Title: Mytilus galloprovincialis MGAL_10B032800, Acetyl-CoA hydrolase [A0A8B6EXG2]

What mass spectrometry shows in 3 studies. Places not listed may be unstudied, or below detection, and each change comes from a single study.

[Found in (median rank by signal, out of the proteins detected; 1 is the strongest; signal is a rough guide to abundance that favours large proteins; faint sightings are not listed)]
• oocytes  rank 290 of 2700 (1 study)
• gill  rank 430 of 3600 (1 study)
• hemocytes  rank 370 of 1100 (1 study)